# tcn2 (Tcn2 protein) in Xenopus tropicalis

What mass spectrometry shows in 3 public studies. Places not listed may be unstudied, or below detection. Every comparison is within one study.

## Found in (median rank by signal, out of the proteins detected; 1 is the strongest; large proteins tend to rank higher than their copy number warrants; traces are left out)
- toe tip with claw: no. 1300 of 2100 (1 study)
- embryo: no. 1300 of 1900 (1 study)

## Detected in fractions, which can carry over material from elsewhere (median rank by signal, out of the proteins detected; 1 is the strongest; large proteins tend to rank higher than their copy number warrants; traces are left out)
- skin, stratum corneum: no. 270 of 1200 (1 study)